**Mus musculus Arid2, AT-rich interactive domain-containing protein 2**

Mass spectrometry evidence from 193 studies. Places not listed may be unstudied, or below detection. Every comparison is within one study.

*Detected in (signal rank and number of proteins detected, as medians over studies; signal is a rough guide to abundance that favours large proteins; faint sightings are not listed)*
• muscle stem cells | rank 290 of 6900 (1 study)
• embryo head | rank 1300 of 7400 (1 study)
• B16-F10 cells | rank 1400 of 7400 (1 study)
• ML-1 cells | rank 1500 of 7000 (1 study)
• orthotopic ovarian tumor | rank 560 of 930 (1 study)
• blood progenitor cells | rank 1700 of 8300 (1 study)
• blood myeloid cells | rank 1400 of 6000 (1 study)
• somites | rank 1700 of 7500 (1 study)
• NSC-34 cells | rank 1600 of 6300 (1 study)
• ovary | rank 1700 of 6900 (2 studies, 1500 to 2000)
• MH22a cells | rank 1700 of 6300 (1 study)
• anterior presomitic mesoderm | rank 1900 of 7500 (1 study)
• MutuDC cells | rank 1800 of 6400 (1 study)
• lymph node T cells | rank 2000 of 7000 (1 study)
• CGR8 cells | rank 1900 of 6000 (1 study)
• posterior presomitic mesoderm | rank 2100 of 7400 (1 study)
• B cells | rank 2000 of 6800 (2 studies, 1300 to 2700)
• Th17 cells | rank 1900 of 6000 (1 study)
• E0771 cells | rank 2000 of 6000 (1 study)
• Th2 cells | rank 2300 of 7200 (2 studies, 1800 to 2700)
• hepatoma cells | rank 2500 of 8600 (1 study)
• induced regulatory T cells | rank 1700 of 3800 (1 study)
• Hepa 1-6 cells | rank 2500 of 7800 (1 study)
• head | rank 2200 of 5800 (1 study)
• T cells | rank 2400 of 6800 (2 studies, 1700 to 3200)
• round spermatids | rank 2300 of 6100 (2 studies, 1400 to 3200)
• AML cells | rank 2300 of 5600 (1 study)
• preCFU-E bone marrow progenitors | rank 2000 of 4400 (1 study)
• MIN6 cells | rank 2800 of 8300 (1 study)
• retinal progenitor cells | rank 2100 of 4700 (1 study)
• preMegE bone marrow progenitors | rank 2000 of 4200 (1 study)
• CD4+ T cells | rank 2700 of 7100 (7 studies, 1600 to 3800)
• embryo | rank 2400 of 5700 (1 study)
• N9 microglia | rank 2600 of 6300 (1 study)
• thymus | rank 2900 of 7900 (2 studies, 2700 to 3100)
• Neuro-2a cells | rank 2800 of 7200 (2 studies, 2200 to 3400)
• neocortex | rank 2400 of 5100 (1 study)
• spleen B cells | rank 2600 of 5900 (2 studies, 2400 to 2800)
• large intestine | rank 2900 of 7300 (1 study)
• embryonic stem cells | rank 2800 of 6200 (12 studies, middle half 2600 to 3400)
• mIMCD-3 cells | rank 2500 of 5100 (2 studies, 2000 to 3000)
• kidney medullary cells | rank 2300 of 4200 (1 study)
• spermatogonia | rank 3000 of 7300 (1 study)
• Hoxb8 progenitor cells | rank 2500 of 4800 (1 study)
• activated B cells | rank 3100 of 7800 (2 studies, 3000 to 3300)
• Paneth cells (Mus musculus with Salmonella enterica) | rank 2400 of 4600 (1 study)
• bone marrow | rank 3200 of 7600 (2 studies, 1800 to 4500)
• Paneth cells | rank 2500 of 4600 (1 study)
• glomeruli | rank 3600 of 9700 (1 study)
• MEF cells | rank 2600 of 5100 (1 study)
• Ba/F3 cells | rank 2700 of 5300 (2 studies, 2200 to 3300)
• inhibitory forebrain neurons | rank 2300 of 3800 (1 study)
• small intestine | rank 2700 of 5200 (1 study)
• neural stem cells | rank 3100 of 6500 (2 studies, 2200 to 4000)
• bone marrow monocytes | rank 2500 of 4200 (1 study)
• colon epithelial cells | rank 3200 of 6800 (3 studies, 2000 to 3900)
• NIH-3T3 cells | rank 3100 of 6200 (4 studies, 1600 to 4000)
• IMG microglial cells | rank 3500 of 7800 (2 studies, 2600 to 4300)
• Hoxb8-derived neutrophils | rank 2400 of 3900 (1 study)
• primary myoblasts | rank 2800 of 5000 (2 studies, 1800 to 3800)
• colon epithelium (Mus musculus with Citrobacter rodentium) | rank 3200 of 6300 (1 study)
• bone marrow neutrophils | rank 2500 of 3800 (2 studies, 2400 to 2500)
• testis | rank 3200 of 6600 (4 studies, 3000 to 4800)
• gonadal adipose tissue | rank 3200 of 6400 (1 study)
• LLC cells | rank 3000 of 5500 (1 study)
• cortical astrocytes | rank 3300 of 6500 (1 study)
• bone marrow inflammatory monocytes | rank 3300 of 6700 (1 study)
• embryonic fibroblasts | rank 3400 of 6700 (8 studies, middle half 2600 to 3500)
• neural retina | rank 3300 of 6200 (2 studies, 3000 to 3600)
• cardiac outflow tract | rank 3300 of 6200 (1 study)
• microglia | rank 3500 of 7000 (5 studies, 3000 to 6300)
• J774A.1 cells | rank 3200 of 5900 (1 study)
• CD8+ T cells | rank 3500 of 7100 (9 studies, middle half 3100 to 4400)
• femur | rank 3300 of 6200 (1 study)
• fibroblasts | rank 3400 of 6400 (2 studies, 2900 to 4000)
• iKras PDAC cells | rank 3100 of 5100 (1 study)
• retina | rank 3400 of 6100 (5 studies, 2100 to 4800)
• bone marrow-derived macrophages | rank 3900 of 7800 (3 studies, 3100 to 4300)
• splenic red pulp macrophages | rank 3500 of 6400 (1 study)
• activated splenocytes | rank 3200 of 5000 (1 study)
• subcutaneous white adipose tissue | rank 3500 of 6100 (1 study)
• cortical neurons | rank 3500 of 6000 (3 studies, 3000 to 4000)
• BMA3.1A7 cells | rank 3300 of 5500 (1 study)
• forearm bone | rank 3600 of 6400 (1 study)
• immortalized bone marrow-derived macrophages | rank 3400 of 5700 (2 studies, 2700 to 4100)
• pluripotent stem cells | rank 3800 of 7000 (1 study)
• podocytes | rank 3900 of 7400 (1 study)
• B16 cells | rank 3400 of 5600 (1 study)
• cerebral cortex | rank 4300 of 8600 (1 study)
• BV-2 cells | rank 3900 of 7100 (2 studies, 2900 to 4900)
• cytotoxic T cells | rank 3800 of 6700 (4 studies, 3100 to 4300)
• pelvis | rank 3700 of 6100 (1 study)
• spinal cord macrophages | rank 4300 of 8400 (1 study)
• spinal cord neural stem cells | rank 3500 of 5400 (1 study)
• spleen | rank 4100 of 7500 (7 studies, 2000 to 5700)
• spinal cord stem cell cultures | rank 3300 of 4900 (1 study)
• stomach | rank 4200 of 7700 (2 studies, 3200 to 5300)
• gastruloids | rank 3500 of 5000 (1 study)
• lung adenocarcinoma cells | rank 3600 of 5500 (1 study)
• lung | rank 4200 of 7000 (7 studies, 2800 to 5800)
• hematopoietic progenitor cells | rank 4100 of 6600 (1 study)
• small cell lung cancer cells | rank 3800 of 5700 (1 study)
• liver | rank 3900 of 6000 (6 studies, 1300 to 5400)
• cancer-associated fibroblasts | rank 3800 of 5500 (1 study)
• γδT17 cells | rank 4000 of 6100 (1 study)
• lung tumor | rank 3800 of 5500 (1 study)
• hippocampal neurons | rank 4600 of 8000 (1 study)
• primary neurons | rank 5000 of 9200 (1 study)
• kidney | rank 4500 of 7500 (4 studies, 3400 to 5400)
• astrocytes | rank 4300 of 6800 (2 studies, 3800 to 4900)
• cerebellum | rank 4200 of 6200 (2 studies, 3600 to 4800)
• forebrain | rank 4700 of 7600 (1 study)
• brain | rank 5300 of 9400 (3 studies, 4300 to 6700)
• pancreatic cancer cells | rank 4700 of 7100 (1 study)
• mast cells | rank 4600 of 6600 (1 study)
• kidney glomerulus | rank 5500 of 8800 (1 study)
• C2C12 cells | rank 5000 of 7200 (1 study)

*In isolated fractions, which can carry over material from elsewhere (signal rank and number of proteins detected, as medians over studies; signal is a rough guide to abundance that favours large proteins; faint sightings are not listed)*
• forebrain excitatory neurons, nucleus | rank 390 of 2100 (1 study)
• epiblast stem cells, chromatin | rank 720 of 4000 (1 study)
• early differentiated embryonic stem cells, chromatin | rank 770 of 4200 (1 study)
• brain, pericentric heterochromatin | rank 640 of 2800 (1 study)
• pachytene/diplotene/diakinesis spermatocytes, chromatin | rank 550 of 2000 (1 study)
• embryonic fibroblasts, chromatin gradient fraction 2 | rank 540 of 1900 (1 study)
• liver, pericentric heterochromatin | rank 610 of 2100 (1 study)
• pluripotent stem cells, chromatin | rank 1100 of 5600 (1 study)
• embryonic stem cells, chromatin | rank 1000 of 4200 (3 studies, 990 to 1100)
• C2C12 cells, nucleus | rank 1200 of 5800 (1 study)
• bone marrow, cytoplasm | rank 1500 of 8000 (1 study)
• embryonic stem cells, nuclear extract | rank 1100 of 3800 (1 study)
• embryonic stem cells, nucleus | rank 1800 of 6700 (1 study)

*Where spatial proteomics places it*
• nucleus, including nuclear pore complex | cortical neurons
• nuclear pore complex/nuclear | primary neurons

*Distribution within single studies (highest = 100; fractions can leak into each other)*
• microglia 100, BV-2 cells 29, cultured microglia 11
• bone marrow 100, spleen 90, lung 64, large intestine 63, down to brain 39
• fractions of neural stem cells: nucleus 100, whole 16, cytosol 6

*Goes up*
• wild-type C. rodentium-attached cells (6 dpi) vs uninfected — EpCAM+ colonic epithelial cells sorted from distal colon of C57BL/6 mice — 1.3× (n=3)
• CRM12 C. rodentium-attached cells (6 dpi) vs uninfected — EpCAM+ colonic epithelial cells sorted from distal colon of C57BL/6 mice — 1.4× (n=3)
• Lonp1 siRNA knockdown vs non-targeting siRNA, both in Clpp knockout cells — immortalized mouse embryonic fibroblasts — quantified only in CLPP KO + LONP1 KD (n=3)
• 48 h of epiblast-like cell induction vs untreated — mouse embryonic stem cells (E14TG2a) differentiated towards epiblast-like cells — 1.7× (n=4)
• 72 h of epiblast-like cell induction vs untreated — mouse embryonic stem cells (E14TG2a) differentiated towards epiblast-like cells — 2.6× (n=4)
• 72 h vs 0 h — mouse embryonic stem cell-derived gastruloids — 1.6× (n=3)
• 96 h vs 0 h — mouse embryonic stem cell-derived gastruloids — 1.6× (n=3)
• 120 h vs 0 h — mouse embryonic stem cell-derived gastruloids — 1.9× (n=3)
• differentiated enterocyte-like state (Wnt inhibition with IWP-2) vs crypt-like state (Wnt stimulation with CHIR99021) — mini-gut organoids grown from mouse Lgr5+ intestinal stem cells in Matrigel — 2.4× (n=3)
• differentiated (Wnt inhibition, IWP-2) vs crypt-like (Wnt stimulation, CHIR99021) — mini-gut organoids grown in Matrigel from mouse Lgr5+ intestinal stem cells — 2.4× (n=3)
• zygotene vs leptotene spermatocytes — sorted male germ cells from mouse testis — 7× (n=3)
• early pachytene vs zygotene spermatocytes — sorted male germ cells from mouse testis — 2.2× (n=3)

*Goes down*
• activated vs naive — primary B cells from mouse lymph nodes — 1.6× (n=3)
• Compound 27 Elovl1 inhibitor (7 days) vs vehicle — membrane fraction of bone marrow cells from INR leukemic mice co-cultured with bone marrow endothelial cells — 2.5× (n=3)
• 4 weeks vs 1 week of age — brain of C57BL/6J mice — 1.9× (n=9)
• DSS colitis day 10 vs healthy — decellularized extracellular matrix of colon from mice — 2.8× (n=5)
• DSS colitis day 38 vs healthy — decellularized extracellular matrix of colon from mice — 5.7× (n=5)
• DSS colitis day 80 vs healthy — decellularized extracellular matrix of colon from mice — 8.9× (n=5)
• Clpp knockout vs control, both with non-targeting siRNA — immortalized mouse embryonic fibroblasts — quantified only in control (n=3)
• Foxn1 overexpression vs GFP control, both in normoxia — cultured mouse keratinocytes co-cultured with dermal fibroblasts — 1.9×
• 4 weeks vs 1 week of age — kidney of C57BL/6J mice — 2.5× (n=10)
• IgE and IL-4 vs untreated — cultured primary mouse mast cells — 1.8× (n=4)
• IgE, IL-4 and IL-33 vs untreated — cultured primary mouse mast cells — 1.5× (n=4)
• osmotic stress (sucrose 450 mosm/L, 24 h) vs control medium, both Bpgm knockdown — mouse embryonic fibroblast (MEF) cells — 1.6× (n=5)
• ERK inhibitor (24 h) vs DMSO — primary myoblasts isolated from mouse gastrocnemius muscle and expanded in culture — quantified only in DMSO control (n=3)

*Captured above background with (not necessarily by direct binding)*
• TAF3 reader-BASU pull-down vs nuclear BASU alone — streptavidin pull-downs of nuclear lysates from mouse embryonic stem cells expressing BASU-tagged constructs — 4.1× (n=4)
• EU-labelled vs no-EU control, 0 h of NANOG degradation — EU-RNA click-chemistry pull-downs from mouse embryonic stem cells — quantified only in EU 0 h (n=3)
• EU-labelled vs no-EU control, 2 h of NANOG degradation — EU-RNA click-chemistry pull-downs from mouse embryonic stem cells — quantified only in EU 2 h (n=3)
• KLF5 antibody pull-down vs IgG control — anti-KLF5 and control IgG immunoprecipitations from mouse E14 embryonic stem cells — quantified only in ESC KLF5 (n=3)
• KLF5 antibody pull-down vs IgG control — anti-KLF5 and control IgG immunoprecipitations from mouse trophoblast stem cells — quantified only in TSC KLF5 (n=3)

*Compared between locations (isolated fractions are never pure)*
• CD11b-high vs CD11b-low precursors, both from control mice — Mus musculus bone marrow monocytes — 1.6× lower (n=4)
• nucleus vs whole cell input — mouse neural stem cells — 6.2× higher (n=4)
• nucleus vs cytosol — mouse neural stem cells — 16× higher (n=4)

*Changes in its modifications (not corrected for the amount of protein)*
• S1385 phosphorylation (E9Q7E2): 1-NM-PP1 vs DMSO pretreatment, both with 4OHT induction — Erk1-knockout, Erk2-null mouse embryonic stem cells expressing analogue-sensitive Erk2 Q103A and inducible cRAF-ErT2 — 1.9× lower (n=3)
• S631 phosphorylation (E9Q7E2): chronic insulin vs untreated, both insulin-stimulated — mouse 3T3-L1 adipocytes differentiated in culture — 2.3× lower (n=4)
• S631 phosphorylation (E9Q7E2): TNF vs untreated, both unstimulated — mouse 3T3-L1 adipocytes differentiated in culture — 2.1× lower (n=4)
• S631 phosphorylation (E9Q7E2): 4OHT induction of cRAF-ErT2 (2 h) vs non-induced, both with DMSO — Erk1-knockout, Erk2-null mouse embryonic stem cells expressing analogue-sensitive Erk2 Q103A and inducible cRAF-ErT2 — 1.4× higher (n=3)
• S635 phosphorylation (E9Q7E2): 4OHT induction of cRAF-ErT2 (2 h) vs non-induced, both with DMSO — Erk1-knockout, Erk2-null mouse embryonic stem cells expressing analogue-sensitive Erk2 Q103A and inducible cRAF-ErT2 — 1.5× higher (n=3)
• S635 phosphorylation (E9Q7E2): 1-NM-PP1 vs DMSO pretreatment, both with 4OHT induction — Erk1-knockout, Erk2-null mouse embryonic stem cells expressing analogue-sensitive Erk2 Q103A and inducible cRAF-ErT2 — 1.4× lower (n=3)